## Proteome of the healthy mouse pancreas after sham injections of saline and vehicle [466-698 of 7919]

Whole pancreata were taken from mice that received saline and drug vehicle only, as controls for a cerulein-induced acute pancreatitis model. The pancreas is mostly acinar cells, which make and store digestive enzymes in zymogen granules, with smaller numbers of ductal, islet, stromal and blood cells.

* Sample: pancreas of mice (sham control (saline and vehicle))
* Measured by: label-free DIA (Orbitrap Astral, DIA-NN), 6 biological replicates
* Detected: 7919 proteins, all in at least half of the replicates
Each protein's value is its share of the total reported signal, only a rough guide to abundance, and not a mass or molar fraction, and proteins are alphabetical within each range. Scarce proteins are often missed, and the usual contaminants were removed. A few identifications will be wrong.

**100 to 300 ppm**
* Abce1
* Abhd14b
* Acadsb
* Acly
* Actn1
* Actr3
* Adh5
* Ahctf1
* Ahcyl2
* Ahsg
* Akr1a1
* Alcam
* Aldh1a1
* Aldh1l1
* Aldh5a1
* Aldh9a1
* Aldob
* Anp32a
* Anxa4
* Arfgap3
* Arpc4
* Asl
* Atp1a1
* Atp5f1e
* Atp5if1
* Atp5me
* Atp6v1e1
* Bpnt1
* Btf3l4
* Cap1
* Capza2
* Capzb
* Cars1
* Casp6
* Cdv3
* Ces1d
* Cgnl1
* Cisd1
* Cnbp
* Col1a2
* Cox5b
* Cox6a1
* Cox7c
* Cstb
* Cyb5a
* Cyb5b
* Ddx1
* Ddx39b
* Ddx5
* Dhrs1
* Dlst
* Dnpep
* Dync1h1
* Edf1
* Eif1ax
* Eif3a
* Eif3b
* Eif3d
* Eif3f
* Eif3h
* Eif3i
* Eif3j1
* Eif3k
* Eif4a2
* Eif4b
* Eif4e
* Eif4h
* Eif5b
* Eno3
* Erp44
* Esd
* Etfdh
* Ezr
* Farsa
* Farsb
* Fkbp3
* Flnb
* Ftl1
* Galk1
* Gatd3
* Gbf1
* Gmppa
* Gmppb
* Gnb1
* Gorasp2
* Got1
* Gspt1
* Gsto1
* Gstt1
* Gstt3
* Hadha
* Hadhb
* Hars1
* Hars2
* Hbb-y
* Hibadh
* Hint2
* Hnrnpa1
* Hnrnpab
* Hnrnpc
* Hnrnpd
* Hnrnph1
* Hnrnpu
* Huwe1
* Iars1
* Idh1
* Idh3a
* Immt
* Ins1
* Iqgap2
* Isoc2a
* Itprid2
* Krt19
* Lamp2
* Larp1b
* Lars1
* Letm1
* Lman2
* Lmna
* Lrba
* Lta4h
* Ltn1
* Lxn
* Mapk3
* Mat1a
* Mat2a
* Mecr
* Metap2
* Mettl26
* Mmut
* Mrpl51
* Mtarc2
* Mthfd1
* Myl12b
* Naca
* Naxd
* Naxe
* Ndrg1
* Ndufa10
* Ndufa13
* Ndufa6
* Ndufa8
* Ndufs1
* Ndufs3
* Ndufs4
* Ndufv1
* Npc2
* Ola1
* Pabpc1
* Pah
* Pbld1
* Pc
* Pcbp2
* Pcca
* Pccb
* Pdap1
* Pdcd6ip
* Pdha1
* Pdhb
* Pebp1
* Pgm2
* Phb1
* Phb2
* Plec
* Pmpcb
* Pon3
* Ppp2r1a
* Prdx3
* Prkar1a
* Prkcsh
* Prrc1
* Prss3
* Psma1
* Psma7
* Psmd2
* Ptbp1
* Ptma
* Pura
* Pzp
* Qars1
* Rab11b
* Rab1b
* Rab8a
* Rac1
* Rars1
* Rbm3
* Rhoc
* Rida
* Rtcb
* Sar1a
* Sardh
* Sdhb
* Sec11a
* Sec24a
* Sec24d
* Serpina1b
* Serpina3m
* Serpinb6
* Set
* Sfxn1
* Shmt2
* Slc25a35
* Slc39a7
* Srp9
* Srsf2
* Srsf7
* St13
* Surf4
* Sypl1
* Tagln2
* Tbc1d8b
* Tfg
* Tmed4
* Tmed9
* Tmem109
* Tpd52
* Tradd
* Tram1
* Tst
* Ttr
* Uba5
* Ufc1
* Ufl1
* Uggt1
* Uqcr10
* Uqcrfs1
* Uqcrq
* Uso1
* Vapa
* Vat1
* Vps13c
* Ybx1
* Ywhab